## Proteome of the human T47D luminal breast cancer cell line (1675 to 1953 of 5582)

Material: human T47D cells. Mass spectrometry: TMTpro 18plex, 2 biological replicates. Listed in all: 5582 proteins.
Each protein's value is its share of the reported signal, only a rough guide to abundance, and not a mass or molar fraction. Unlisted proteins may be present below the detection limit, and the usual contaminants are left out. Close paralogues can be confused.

rank	gene name	share (%)
1675	ADNP	0.017
1676	RPL36	0.017
1677	DLGAP5	0.017
1678	RBM17	0.017
1679	GRIPAP1	0.017
1680	BANF1	0.017
1681	POLDIP2	0.017
1682	HEXA	0.017
1683	YARS2	0.017
1684	STXBP2	0.017
1685	MAGT1	0.017
1686	CAPZA2	0.017
1687	TMEM245	0.017
1688	FERMT2	0.017
1689	COPS6	0.017
1690	ATP9A	0.017
1691	MCTS1	0.017
1692	NEK7	0.017
1693	SLC4A1AP	0.017
1694	TTC39A	0.017
1695	PRIM1	0.017
1696	MSH3	0.017
1697	PDCD10	0.017
1698	SUPV3L1	0.017
1699	TRAPPC6B	0.017
1700	ATP6V1D	0.017
1701	PEX11B	0.017
1702	PLCB4	0.017
1703	ITPK1	0.017
1704	PATL1	0.017
1705	PTRH2	0.017
1706	SLC35A4	0.017
1707	ATP2B1	0.017
1708	UGDH	0.017
1709	UBA5	0.017
1710	GOLPH3	0.017
1711	MTMR12	0.017
1712	SLC25A22	0.017
1713	LAD1	0.017
1714	CTPS1	0.017
1715	FDPS	0.017
1716	CARMIL1	0.017
1717	LARS2	0.017
1718	OSBPL8	0.017
1719	TIPRL	0.017
1720	VCX3A	0.017
1721	FBL	0.017
1722	SH3BP4	0.017
1723	TSC2	0.017
1724	EPS15	0.017
1725	CSNK2A1	0.017
1726	GRHPR	0.017
1727	ALG1	0.017
1728	NAPG	0.017
1729	FIP1L1	0.017
1730	ARMC10	0.017
1731	PPP2R5E	0.017
1732	ALDH16A1	0.017
1733	VASP	0.017
1734	PURA	0.017
1735	MAP3K7	0.017
1736	STARD10	0.017
1737	MTHFD1L	0.017
1738	NCAPH	0.017
1739	ARMCX3	0.017
1740	MRPS23	0.017
1741	ARPC1A	0.017
1742	ACAA1	0.017
1743	NCSTN	0.017
1744	SLC44A2	0.017
1745	MON1B	0.017
1746	GRB2	0.017
1747	PSMA2	0.017
1748	VPS16	0.017
1749	ARHGAP17	0.017
1750	PLRG1	0.017
1751	PHAX	0.017
1752	C11orf52	0.017
1753	PICK1	0.017
1754	AARS2	0.017
1755	RNASEH2B	0.017
1756	SRI	0.017
1757	PRPS1	0.017
1758	SEPHS1	0.017
1759	SDHB	0.017
1760	EIF2B5	0.017
1761	NOL6	0.016
1762	SMS	0.016
1763	ADSL	0.016
1764	VPS4B	0.016
1765	LBR	0.016
1766	DNAJA1	0.016
1767	RRP15	0.016
1768	CYP51A1	0.016
1769	ARL2	0.016
1770	RBM4	0.016
1771	PGM3	0.016
1772	SLC25A20	0.016
1773	LRRC57	0.016
1774	CTTN	0.016
1775	NDUFS2	0.016
1776	PPIC	0.016
1777	CTCF	0.016
1778	VPS13A	0.016
1779	PKN2	0.016
1780	ABCB7	0.016
1781	GLMN	0.016
1782	NUP54	0.016
1783	LRRC40	0.016
1784	ORC5	0.016
1785	PNPO	0.016
1786	TJP3	0.016
1787	PDK3	0.016
1788	SEC23A	0.016
1789	HTATIP2	0.016
1790	PNO1	0.016
1791	MTA1	0.016
1792	HIBADH	0.016
1793	TBL2	0.016
1794	ASAH1	0.016
1795	TRMT1L	0.016
1796	H2AC21	0.016
1797	NUP37	0.016
1798	VAPA	0.016
1799	ASPSCR1	0.016
1800	MAP2K3	0.016
1801	BRAT1	0.016
1802	ACSF2	0.016
1803	PMS2	0.016
1804	SMG5	0.016
1805	ORC3	0.016
1806	DDI2	0.016
1807	GLS	0.016
1808	BOP1	0.016
1809	TANC1	0.016
1810	GCC1	0.016
1811	PUS3	0.016
1812	SFXN2	0.016
1813	ZFC3H1	0.016
1814	NAA35	0.016
1815	MPRIP	0.016
1816	DNAJC7	0.016
1817	TXNDC17	0.016
1818	COMMD5	0.016
1819	RPL31	0.016
1820	SNRPD3	0.016
1821	CLIC4	0.016
1822	RNMT	0.016
1823	MYL6	0.016
1824	RHOT2	0.016
1825	TIMM50	0.016
1826	NUCB2	0.016
1827	LUC7L2	0.016
1828	SEC24D	0.016
1829	ERLIN1	0.016
1830	PBDC1	0.016
1831	GALK2	0.016
1832	ITCH	0.016
1833	INTS3	0.016
1834	RHEB	0.016
1835	RPL37	0.016
1836	COL12A1	0.016
1837	INTS10	0.016
1838	BPHL	0.016
1839	NANS	0.016
1840	TRA2B	0.016
1841	CFDP1	0.016
1842	LARP4B	0.016
1843	DCTN4	0.016
1844	FUBP3	0.016
1845	THOP1	0.016
1846	PITPNB	0.016
1847	ROCK2	0.016
1848	TOMM34	0.016
1849	LAMB1	0.016
1850	AGO2	0.016
1851	MAN2B1	0.016
1852	HEATR5B	0.016
1853	MYO5B	0.016
1854	ARL1	0.016
1855	SPC25	0.016
1856	UTP6	0.016
1857	ACBD5	0.016
1858	UNC13B	0.016
1859	MAT2B	0.016
1860	NUDCD1	0.016
1861	POP1	0.016
1862	FKBP8	0.016
1863	SEC63	0.016
1864	PPP3R1	0.016
1865	TIMM13	0.016
1866	PPP4R2	0.016
1867	PFDN1	0.016
1868	RABGGTA	0.016
1869	LRRFIP1	0.016
1870	ECE1	0.016
1871	MTR	0.016
1872	ATP5MG	0.016
1873	CHTF18	0.016
1874	PPP1R7	0.016
1875	RBM10	0.016
1876	THOC3	0.016
1877	MRPL13	0.016
1878	DOCK7	0.016
1879	MAGOH	0.016
1880	KIF23	0.016
1881	SGPL1	0.016
1882	FAM120C	0.016
1883	MRPL39	0.016
1884	MEPCE	0.015
1885	DHODH	0.015
1886	PDCD5	0.015
1887	SNX3	0.015
1888	FANCD2	0.015
1889	PALS1	0.015
1890	TIMMDC1	0.015
1891	MAN1B1	0.015
1892	JPT2	0.015
1893	OPTN	0.015
1894	AIP	0.015
1895	DCK	0.015
1896	PSIP1	0.015
1897	GBE1	0.015
1898	ACSL4	0.015
1899	VPS25	0.015
1900	TEFM	0.015
1901	GATAD2B	0.015
1902	RRP9	0.015
1903	PIK3C2A	0.015
1904	DDR1	0.015
1905	PSMG2	0.015
1906	GPKOW	0.015
1907	DDX56	0.015
1908	THG1L	0.015
1909	GBA1	0.015
1910	CIAPIN1	0.015
1911	ALDOC	0.015
1912	PLCB3	0.015
1913	PMPCB	0.015
1914	VAPB	0.015
1915	MYCBP2	0.015
1916	NUDT16L1	0.015
1917	ITGA3	0.015
1918	SEL1L	0.015
1919	IKBKB	0.015
1920	TOR1AIP1	0.015
1921	C2CD2	0.015
1922	UTP25	0.015
1923	TUBB6	0.015
1924	MRPL19	0.015
1925	SH3GLB1	0.015
1926	SCRN1	0.015
1927	FAM98A	0.015
1928	PPP5C	0.015
1929	EPS8L1	0.015
1930	MMUT	0.015
1931	BCLAF1	0.015
1932	UHRF1	0.015
1933	CHMP1A	0.015
1934	KEAP1	0.015
1935	MED13L	0.015
1936	MTMR6	0.015
1937	DUT	0.015
1938	AASDHPPT	0.015
1939	ACOT9	0.015
1940	NUP50	0.015
1941	FOXRED1	0.015
1942	TRAF2	0.015
1943	PSMA5	0.015
1944	HIP1	0.015
1945	ACTA1	0.015
1946	TFB1M	0.015
1947	TFIP11	0.015
1948	TTLL12	0.015
1949	SMG1	0.015
1950	LDAF1	0.015
1951	EXOSC2	0.015
1952	SMARCAD1	0.015
1953	RAB2A	0.015